**Pin1rt1 (Peptidyl-prolyl cis-trans isomerase) in Mus musculus**

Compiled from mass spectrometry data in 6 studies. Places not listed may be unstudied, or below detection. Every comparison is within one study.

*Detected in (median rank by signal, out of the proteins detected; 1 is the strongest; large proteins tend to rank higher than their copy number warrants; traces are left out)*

oocytes and preimplantation embryos — rank 550 of 2600 (1 study)
Renca cells — rank 530 of 920 (1 study)
full-grown oocytes — rank 1300 of 4200 (1 study)
mini-oocytes — rank 3600 of 6000 (1 study)

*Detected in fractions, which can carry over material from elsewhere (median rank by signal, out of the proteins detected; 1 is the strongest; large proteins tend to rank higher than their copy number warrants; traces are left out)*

mesothelial cells, cytosol — rank 650 of 4200 (1 study)
mesothelial cells, membranes — rank 1000 of 3700 (1 study)

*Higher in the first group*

postnatal day 15 vs day 10 — oocytes isolated from mouse ovaries — 9.6-fold (n=6)

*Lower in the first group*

mTOR inhibitor (2 days) vs normal E4.5 — single pre-implantation mouse embryos — 1.8-fold (n=5)
4F mini-oocytes (day 21) vs in vivo fully grown oocytes — oocyte-like cells (mini-oocytes) induced in culture from mouse embryonic stem cells vs fully grown oocytes collected from ovaries of mice — 8.4-fold (n=3)
8F mini-oocytes (day 21) vs in vivo fully grown oocytes — oocyte-like cells (mini-oocytes) induced in culture from mouse embryonic stem cells vs fully grown oocytes collected from ovaries of mice — 4.9-fold (n=3)